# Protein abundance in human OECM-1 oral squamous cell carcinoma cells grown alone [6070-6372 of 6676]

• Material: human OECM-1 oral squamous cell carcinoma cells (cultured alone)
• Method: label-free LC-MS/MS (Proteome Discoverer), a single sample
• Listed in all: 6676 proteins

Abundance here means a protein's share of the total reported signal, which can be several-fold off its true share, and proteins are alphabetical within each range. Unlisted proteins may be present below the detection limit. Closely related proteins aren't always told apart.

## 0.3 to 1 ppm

| gene | accession | description |
| --- | --- | --- |
| ABCB8 | Q9NUT2 | Mitochondrial potassium channel ATP-binding subunit |
| ABHD17A | Q96GS6 | Alpha/beta hydrolase domain-containing protein 17A |
| ABHD6 | Q9BV23 | Monoacylglycerol lipase ABHD6 |
| ABL2 | P42684 | Tyrosine-protein kinase ABL2 |
| ADAT2 | Q7Z6V5 | tRNA-specific adenosine deaminase 2 |
| AFTPH | Q6ULP2 | Aftiphilin |
| AGO3 | Q9H9G7 | Protein argonaute-3 |
| AHCYL2 | Q96HN2 | Adenosylhomocysteinase 3 |
| AHR | P35869 | Aryl hydrocarbon receptor |
| AKR7A3 | O95154 | Aldo-keto reductase family 7 member A3 |
| ALKBH3 | Q96Q83 | Alpha-ketoglutarate-dependent dioxygenase alkB homolog 3 |
| AMACR | Q9UHK6 | Alpha-methylacyl-CoA racemase |
| AMBRA1 | Q9C0C7 | Activating molecule in BECN1-regulated autophagy protein 1 |
| AMD1 | P17707 | S-adenosylmethionine decarboxylase proenzyme |
| ANKRD27 | Q96NW4 | Ankyrin repeat domain-containing protein 27 |
| AP4M1 | O00189 | AP-4 complex subunit mu-1 |
| AP5B1 | Q2VPB7 | AP-5 complex subunit beta-1 |
| ARAP3 | Q8WWN8 | Arf-GAP with Rho-GAP domain, ANK repeat and PH domain-containing protein 3 |
| ARID2 | Q68CP9 | AT-rich interactive domain-containing protein 2 |
| ARL5B | Q96KC2 | ADP-ribosylation factor-like protein 5B |
| ARMC5 | Q96C12 | Armadillo repeat-containing protein 5 |
| ATAD2 | Q6PL18 | ATPase family AAA domain-containing protein 2 |
| ATF6 | P18850 | Cyclic AMP-dependent transcription factor ATF-6 alpha |
| ATG4A | Q8WYN0 | Cysteine protease ATG4A |
| ATN1 | P54259 | Atrophin-1 |
| B3GLCT | Q6Y288 | Beta-1,3-glucosyltransferase |
| BBX | Q8WY36 | HMG box transcription factor BBX |
| BCR | P11274 | Breakpoint cluster region protein |
| BEND3 | Q5T5X7 | BEN domain-containing protein 3 |
| BLZF1 | Q9H2G9 | Golgin-45 |
| BRIP1 | Q9BX63 | Fanconi anemia group J protein |
| BTG1 | P62324 | Protein BTG1 |
| BUD13 | Q9BRD0 | BUD13 homolog |
| C18orf21 | Q32NC0 | UPF0711 protein C18orf21 |
| C1orf52 | Q8N6N3 | UPF0690 protein C1orf52 |
| C6orf132 | Q5T0Z8 | Uncharacterized protein C6orf132 |
| CAAP1 | Q9H8G2 | Caspase activity and apoptosis inhibitor 1 |
| CALML5 | Q9NZT1 | Calmodulin-like protein 5 |
| CASC3 | O15234 | Protein CASC3 |
| CASP9 | P55211 | Caspase-9 |
| CCDC90B | Q9GZT6 | Coiled-coil domain-containing protein 90B, mitochondrial |
| CCHCR1 | Q8TD31 | Coiled-coil alpha-helical rod protein 1 |
| CCNL2 | Q96S94 | Cyclin-L2 |
| CCP110 | O43303 | Centriolar coiled-coil protein of 110 kDa |
| CDK16 | Q00536 | Cyclin-dependent kinase 16 |
| CDS2 | O95674 | Phosphatidate cytidylyltransferase 2 |
| CENPB | P07199 | Major centromere autoantigen B |
| CENPH | Q9H3R5 | Centromere protein H |
| CENPQ | Q7L2Z9 | Centromere protein Q |
| CENPU | Q71F23 | Centromere protein U |
| CEP78 | Q5JTW2 | Centrosomal protein of 78 kDa |
| CFAP36 | Q96G28 | Cilia- and flagella-associated protein 36 |
| CIB1 | Q99828 | Calcium and integrin-binding protein 1 |
| CLIP4 | Q8N3C7 | CAP-Gly domain-containing linker protein 4 |
| CNTNAP1 | P78357 | Contactin-associated protein 1 |
| COA1 | Q9GZY4 | Cytochrome c oxidase assembly factor 1 homolog |
| COQ4 | Q9Y3A0 | Ubiquinone biosynthesis protein COQ4 homolog, mitochondrial |
| CSNK1G1 | Q9HCP0 | Casein kinase I isoform gamma-1 |
| CTAGE1 | Q96RT6 | cTAGE family member 2 |
| CTDSP1 | Q9GZU7 | Carboxy-terminal domain RNA polymerase II polypeptide A small phosphatase 1 |
| CUEDC2 | Q9H467 | CUE domain-containing protein 2 |
| CYB5R2 | Q6BCY4 | NADH-cytochrome b5 reductase 2 |
| CYP1A1 | P04798 | Cytochrome P450 1A1 |
| DENND1A | Q8TEH3 | DENN domain-containing protein 1A |
| DGCR8 | Q8WYQ5 | Microprocessor complex subunit DGCR8 |
| DHDDS | Q86SQ9 | Dehydrodolichyl diphosphate synthase complex subunit DHDDS |
| DNM3 | Q9UQ16 | Dynamin-3 |
| DPF1 | Q92782 | Zinc finger protein neuro-d4 |
| DPYS | Q14117 | Dihydropyrimidinase |
| DUSP11 | O75319 | RNA/RNP complex-1-interacting phosphatase |
| DVL3 | Q92997 | Segment polarity protein dishevelled homolog DVL-3 |
| DXO | O77932 | Decapping and exoribonuclease protein |
| DYM | Q7RTS9 | Dymeclin |
| DYNC2H1 | Q8NCM8 | Cytoplasmic dynein 2 heavy chain 1 |
| EBAG9 | O00559 | Receptor-binding cancer antigen expressed on SiSo cells |
| EDEM2 | Q9BV94 | ER degradation-enhancing alpha-mannosidase-like protein 2 |
| EFR3A | Q14156 | Protein EFR3 homolog A |
| EIF4ENIF1 | Q9NRA8 | Eukaryotic translation initiation factor 4E transporter |
| ENGASE | Q8NFI3 | Cytosolic endo-beta-N-acetylglucosaminidase |
| ENKD1 | Q9H0I2 | Enkurin domain-containing protein 1 |
| EPHB4 | P54760 | Ephrin type-B receptor 4 |
| ERCC4 | Q92889 | DNA repair endonuclease XPF |
| ERF | P50548 | ETS domain-containing transcription factor ERF |
| ESRRA | P11474 | Steroid hormone receptor ERR1 |
| ESS2 | Q96DF8 | Splicing factor ESS-2 homolog |
| ETV6 | P41212 | Transcription factor ETV6 |
| EXO1 | Q9UQ84 | Exonuclease 1 |
| FAM120C | Q9NX05 | Constitutive coactivator of PPAR-gamma-like protein 2 |
| FAM234B | A2RU67 | Protein FAM234B |
| FAM76A | Q8TAV0 | Protein FAM76A |
| FAM83A | Q86UY5 | Protein FAM83A |
| FBXO44 | Q9H4M3 | F-box only protein 44 |
| FHIP1B | Q8N612 | FHF complex subunit HOOK-interacting protein 1B |
| FHIP2B | Q86V87 | FHF complex subunit HOOK-interacting protein 2B |
| FKBP1B | P68106 | Peptidyl-prolyl cis-trans isomerase FKBP1B |
| FLVCR1 | Q9Y5Y0 | Choline/ethanolamine transporter FLVCR1 |
| FOSL2 | P15408 | Fos-related antigen 2 |
| FOXRED2 | Q8IWF2 | FAD-dependent oxidoreductase domain-containing protein 2 |
| FRK | P42685 | Tyrosine-protein kinase FRK |
| GALNT10 | Q86SR1 | Polypeptide N-acetylgalactosaminyltransferase 10 |
| GBP5 | Q96PP8 | Guanylate-binding protein 5 |
| GIGYF1 | O75420 | GRB10-interacting GYF protein 1 |
| GLB1L | Q6UWU2 | Beta-galactosidase-1-like protein |
| GLCE | O94923 | D-glucuronyl C5-epimerase |
| GLRX | P35754 | Glutaredoxin-1 |
| GNPTAB | Q3T906 | N-acetylglucosamine-1-phosphotransferase subunits alpha/beta |
| HERC2 | O95714 | E3 ubiquitin-protein ligase HERC2 |
| HK3 | P52790 | Hexokinase-3 |
| HNRNPA1L2 | Q32P51 | Heterogeneous nuclear ribonucleoprotein A1-like 2 |
| HSDL1 | Q3SXM5 | Inactive hydroxysteroid dehydrogenase-like protein 1 |
| HSF2 | Q03933 | Heat shock factor protein 2 |
| HSPA2 | P54652 | Heat shock-related 70 kDa protein 2 |
| IFI44 | Q8TCB0 | Interferon-induced protein 44 |
| IFT74 | Q96LB3 | Intraflagellar transport protein 74 homolog |
| IL17RA | Q96F46 | Interleukin-17 receptor A |
| IRF2 | P14316 | Interferon regulatory factor 2 |
| ITPKC | Q96DU7 | Inositol-trisphosphate 3-kinase C |
| ITPR1 | Q14643 | Inositol 1,4,5-trisphosphate-gated calcium channel ITPR1 |
| ITPRIPL2 | Q3MIP1 | Inositol 1,4,5-trisphosphate receptor-interacting protein-like 2 |
| JMJD8 | Q96S16 | JmjC domain-containing protein 8 |
| KALRN | O60229 | Kalirin |
| KANSL3 | Q9P2N6 | KAT8 regulatory NSL complex subunit 3 |
| KCT2 | Q8NC54 | Keratinocyte-associated transmembrane protein 2 |
| KDM8 | Q8N371 | Bifunctional peptidase and arginyl-hydroxylase JMJD5 |
| KIF18B | Q86Y91 | Kinesin-like protein KIF18B |
| KIF2B | Q8N4N8 | Kinesin-like protein KIF2B |
| KLHDC3 | Q9BQ90 | Kelch domain-containing protein 3 |
| LARP1B | Q659C4 | La-related protein 1B |
| LIFR | P42702 | Leukemia inhibitory factor receptor |
| LRCH1 | Q9Y2L9 | Leucine-rich repeat and calponin homology domain-containing protein 1 |
| LRCH4 | O75427 | Leucine-rich repeat and calponin homology domain-containing protein 4 |
| LRP10 | Q7Z4F1 | Low-density lipoprotein receptor-related protein 10 |
| MACROH2A2 | Q9P0M6 | Core histone macro-H2A.2 |
| MAML1 | Q92585 | Mastermind-like protein 1 |
| MANBA | O00462 | Beta-mannosidase |
| MBTPS1 | Q14703 | Membrane-bound transcription factor site-1 protease |
| MED19 | A0JLT2 | Mediator of RNA polymerase II transcription subunit 19 |
| MED29 | Q9NX70 | Mediator of RNA polymerase II transcription subunit 29 |
| MED7 | O43513 | Mediator of RNA polymerase II transcription subunit 7 |
| MFSD1 | Q9H3U5 | Lysosomal dipeptide transporter MFSD1 |
| MFSD10 | Q14728 | Major facilitator superfamily domain-containing protein 10 |
| MLLT6 | P55198 | Protein AF-17 |
| MLXIP | Q9HAP2 | MLX-interacting protein |
| MT-ND1 | P03886 | NADH-ubiquinone oxidoreductase chain 1 |
| MTERF4 | Q7Z6M4 | Transcription termination factor 4, mitochondrial |
| MTG2 | Q9H4K7 | Mitochondrial ribosome-associated GTPase 2 |
| MTHFR | P42898 | Methylenetetrahydrofolate reductase (NADPH) |
| MTRF1 | O75570 | Peptide chain release factor 1, mitochondrial |
| MTX3 | Q5HYI7 | Metaxin-3 |
| MXRA7 | P84157 | Matrix-remodeling-associated protein 7 |
| MYCBP2 | O75592 | E3 ubiquitin-protein ligase MYCBP2 |
| NAA80 | Q93015 | N-alpha-acetyltransferase 80 |
| NAB1 | Q13506 | NGFI-A-binding protein 1 |
| NADK | O95544 | NAD kinase |
| NAV3 | Q8IVL0 | Neuron navigator 3 |
| NCAPH2 | Q6IBW4 | Condensin-2 complex subunit H2 |
| NCOA2 | Q15596 | Nuclear receptor coactivator 2 |
| NDOR1 | Q9UHB4 | NADPH-dependent diflavin oxidoreductase 1 |
| NDUFAF5 | Q5TEU4 | Arginine-hydroxylase NDUFAF5, mitochondrial |
| NHSL1 | Q5SYE7 | NHS-like protein 1 |
| NOP53 | Q9NZM5 | Ribosome biogenesis protein NOP53 |
| NSD3 | Q9BZ95 | Histone-lysine N-methyltransferase NSD3 |
| OPHN1 | O60890 | Oligophrenin-1 |
| OTUD3 | Q5T2D3 | OTU domain-containing protein 3 |
| PARVB | Q9HBI1 | Beta-parvin |
| PCDH7 | O60245 | Protocadherin-7 |
| PDCD7 | Q8N8D1 | Programmed cell death protein 7 |
| PEAK1 | Q9H792 | Inactive tyrosine-protein kinase PEAK1 |
| PEX11A | O75192 | Peroxisomal membrane protein 11A |
| PEX16 | Q9Y5Y5 | Peroxisomal membrane protein PEX16 |
| PEX26 | Q7Z412 | Peroxisome assembly protein 26 |
| PHF2 | O75151 | Lysine-specific demethylase PHF2 |
| PIEZO1 | Q92508 | Piezo-type mechanosensitive ion channel component 1 |
| PIK3C2B | O00750 | Phosphatidylinositol 4-phosphate 3-kinase C2 domain-containing subunit beta |
| PIK3CB | P42338 | Phosphatidylinositol 4,5-bisphosphate 3-kinase catalytic subunit beta isoform |
| PIKFYVE | Q9Y2I7 | 1-phosphatidylinositol 3-phosphate 5-kinase |
| PIP | P12273 | Prolactin-inducible protein |
| PIP5K1C | O60331 | Phosphatidylinositol 4-phosphate 5-kinase type-1 gamma |
| PITPNM1 | O00562 | Membrane-associated phosphatidylinositol transfer protein 1 |
| PLCG2 | P16885 | 1-phosphatidylinositol 4,5-bisphosphate phosphodiesterase gamma-2 |
| PLPP6 | Q8IY26 | Polyisoprenoid diphosphate/phosphate phosphohydrolase PLPP6 |
| PMS1 | P54277 | PMS1 protein homolog 1 |
| PNPLA8 | Q9NP80 | Calcium-independent phospholipase A2-gamma |
| POGK | Q9P215 | Pogo transposable element with KRAB domain |
| POMP | Q9Y244 | Proteasome maturation protein |
| POT1 | Q9NUX5 | Protection of telomeres protein 1 |
| PPHLN1 | Q8NEY8 | Periphilin-1 |
| PPM1H | Q9ULR3 | Protein phosphatase 1H |
| PPP2R3C | Q969Q6 | Serine/threonine-protein phosphatase 2A regulatory subunit B'' subunit gamma |
| PQBP1 | O60828 | Polyglutamine-binding protein 1 |
| PRAG1 | Q86YV5 | Inactive tyrosine-protein kinase PRAG1 |
| PRELID1 | Q9Y255 | PRELI domain-containing protein 1, mitochondrial |
| PRKD3 | O94806 | Serine/threonine-protein kinase D3 |
| PRMT9 | Q6P2P2 | Protein arginine N-methyltransferase 9 |
| PTTG1 | O95997 | Securin |
| PWWP2A | Q96N64 | PWWP domain-containing protein 2A |
| R3HDM1 | Q15032 | R3H domain-containing protein 1 |
| RAD51B | O15315 | DNA repair protein RAD51 homolog 2 |
| RAI1 | Q7Z5J4 | Retinoic acid-induced protein 1 |
| RALGAPA1 | Q6GYQ0 | Ral GTPase-activating protein subunit alpha-1 |
| RAP2A | P10114 | Ras-related protein Rap-2a |
| RAPGEF1 | Q13905 | Rap guanine nucleotide exchange factor 1 |
| RC3H1 | Q5TC82 | Roquin-1 |
| RHBDF2 | Q6PJF5 | Inactive rhomboid protein 2 |
| RNASE4 | P34096 | Ribonuclease 4 |
| RPAP2 | Q8IXW5 | Putative RNA polymerase II subunit B1 CTD phosphatase RPAP2 |
| RPS19BP1 | Q86WX3 | Active regulator of SIRT1 |
| RPUSD4 | Q96CM3 | Pseudouridylate synthase RPUSD4, mitochondrial |
| RUBCN | Q92622 | Run domain Beclin-1-interacting and cysteine-rich domain-containing protein |
| RUNX1 | Q01196 | Runt-related transcription factor 1 |
| RWDD2B | P57060 | RWD domain-containing protein 2B |
| SAMD4A | Q9UPU9 | Protein Smaug homolog 1 |
| SBNO2 | Q9Y2G9 | Protein strawberry notch homolog 2 |
| SCAP | Q12770 | Sterol regulatory element-binding protein cleavage-activating protein |
| SDCCAG8 | Q86SQ7 | Serologically defined colon cancer antigen 8 |
| SDR39U1 | Q9NRG7 | Epimerase family protein SDR39U1 |
| SEC61A2 | Q9H9S3 | Protein transport protein Sec61 subunit alpha isoform 2 |
| SECISBP2L | Q93073 | Selenocysteine insertion sequence-binding protein 2-like |
| SERGEF | Q9UGK8 | Secretion-regulating guanine nucleotide exchange factor |
| SERPINB8 | P50452 | Serpin B8 |
| SERPINE2 | P07093 | Glia-derived nexin |
| SETX | Q7Z333 | Probable helicase senataxin |
| SEZ6L2 | Q6UXD5 | Seizure 6-like protein 2 |
| SH2B1 | Q9NRF2 | SH2B adapter protein 1 |
| SHARPIN | Q9H0F6 | Sharpin |
| SIRT7 | Q9NRC8 | NAD-dependent protein deacetylase sirtuin-7 |
| SLC23A2 | Q9UGH3 | Solute carrier family 23 member 2 |
| SLC25A40 | Q8TBP6 | Mitochondrial glutathione transporter SLC25A40 |
| SLC30A9 | Q6PML9 | Proton-coupled zinc antiporter SLC30A9, mitochondrial |
| SLC39A3 | Q9BRY0 | Zinc transporter ZIP3 |
| SLC39A8 | Q9C0K1 | Metal cation symporter ZIP8 |
| SLC41A3 | Q96GZ6 | Solute carrier family 41 member 3 |
| SLC5A3 | P53794 | Sodium/myo-inositol cotransporter |
| SLCO3A1 | Q9UIG8 | Solute carrier organic anion transporter family member 3A1 |
| SMARCAL1 | Q9NZC9 | SWI/SNF-related matrix-associated actin-dependent regulator of chromatin subfamily A-like protein 1 |
| SMC5 | Q8IY18 | Structural maintenance of chromosomes protein 5 |
| SMG6 | Q86US8 | Telomerase-binding protein EST1A |
| SMUG1 | Q53HV7 | Single-strand selective monofunctional uracil DNA glycosylase |
| SNAP47 | Q5SQN1 | Synaptosomal-associated protein 47 |
| SNAPC2 | Q13487 | snRNA-activating protein complex subunit 2 |
| SNAPC4 | Q5SXM2 | snRNA-activating protein complex subunit 4 |
| SNX11 | Q9Y5W9 | Sorting nexin-11 |
| SNX29 | Q8TEQ0 | Sorting nexin-29 |
| SORL1 | Q92673 | Sortilin-related receptor |
| SORT1 | Q99523 | Sortilin |
| SP3 | Q02447 | Transcription factor Sp3 |
| SPHK1 | Q9NYA1 | Sphingosine kinase 1 |
| SPTB | P11277 | Spectrin beta chain, erythrocytic |
| STRIP2 | Q9ULQ0 | Striatin-interacting protein 2 |
| STX2 | P32856 | Syntaxin-2 |
| SUCO | Q9UBS9 | SUN domain-containing ossification factor |
| SUMO3 | P55854 | Small ubiquitin-related modifier 3 |
| SUPT20H | Q8NEM7 | Transcription factor SPT20 homolog |
| SUPT3H | O75486 | Transcription initiation protein SPT3 homolog |
| SYNJ2 | O15056 | Synaptojanin-2 |
| TAF1A | Q15573 | TATA box-binding protein-associated factor RNA polymerase I subunit A |
| TAF1C | Q15572 | TATA box-binding protein-associated factor RNA polymerase I subunit C |
| TAGLN3 | Q9UI15 | Transgelin-3 |
| TBC1D7 | Q9P0N9 | TBC1 domain family member 7 |
| TCF20 | Q9UGU0 | Transcription factor 20 |
| TCF3 | P15923 | Transcription factor E2-alpha |
| TEPSIN | Q96N21 | AP-4 complex accessory subunit Tepsin |
| TGS1 | Q96RS0 | Trimethylguanosine synthase |
| THNSL1 | Q8IYQ7 | Threonine synthase-like 1 |
| TIMM8B | Q9Y5J9 | Mitochondrial import inner membrane translocase subunit Tim8 B |
| TINAGL1 | Q9GZM7 | Tubulointerstitial nephritis antigen-like |
| TMEM115 | Q12893 | Transmembrane protein 115 |
| TNFRSF1A | P19438 | Tumor necrosis factor receptor superfamily member 1A |
| TOM1L2 | Q6ZVM7 | TOM1-like protein 2 |
| TPM2 | P07951 | Tropomyosin beta chain |
| TRAF4 | Q9BUZ4 | TNF receptor-associated factor 4 |
| TRAF7 | Q6Q0C0 | E3 ubiquitin-protein ligase TRAF7 |
| TRIM4 | Q9C037 | E3 ubiquitin-protein ligase TRIM4 |
| TRMT2B | Q96GJ1 | tRNA (uracil-5-)-methyltransferase homolog B |
| TSC22D1 | Q15714 | TSC22 domain family protein 1 |
| TSPAN4 | O14817 | Tetraspanin-4 |
| TTC7B | Q86TV6 | Tetratricopeptide repeat protein 7B |
| TTF1 | Q15361 | Transcription termination factor 1 |
| TUBE1 | Q9UJT0 | Tubulin epsilon chain |
| TXNRD2 | Q9NNW7 | Thioredoxin reductase 2, mitochondrial |
| UBR3 | Q6ZT12 | E3 ubiquitin-protein ligase UBR3 |
| ULK1 | O75385 | Serine/threonine-protein kinase ULK1 |
| UNC119 | Q13432 | Protein unc-119 homolog A |
| USP1 | O94782 | Ubiquitin carboxyl-terminal hydrolase 1 |
| USP36 | Q9P275 | Ubiquitin carboxyl-terminal hydrolase 36 |
| USP40 | Q9NVE5 | Ubiquitin carboxyl-terminal hydrolase 40 |
| VAMP4 | O75379 | Vesicle-associated membrane protein 4 |
| VARS2 | Q5ST30 | Valine--tRNA ligase, mitochondrial |
| VCPKMT | Q9H867 | Protein N-lysine methyltransferase METTL21D |
| VEZT | Q9HBM0 | Vezatin |
| WDCP | Q9H6R7 | WD repeat and coiled-coil-containing protein |
| WWTR1 | Q9GZV5 | WW domain-containing transcription regulator protein 1 |
| ZBTB43 | O43298 | Zinc finger and BTB domain-containing protein 43 |
| ZC3H11B | A0A1B0GTU1 | Zinc finger CCCH domain-containing protein 11B |
| ZFAND2B | Q8WV99 | AN1-type zinc finger protein 2B |
| ZFP42 | Q96MM3 | Zinc finger protein 42 homolog |
| ZHX2 | Q9Y6X8 | Zinc fingers and homeoboxes protein 2 |
| ZHX3 | Q9H4I2 | Zinc fingers and homeoboxes protein 3 |
| ZNF609 | O15014 | Zinc finger protein 609 |
| ZNF658 | Q5TYW1 | Zinc finger protein 658 |
| ZNF740 | Q8NDX6 | Zinc finger protein 740 |
| ZNF804A | Q7Z570 | Zinc finger protein 804A |
| ZNHIT3 | Q15649 | Zinc finger HIT domain-containing protein 3 |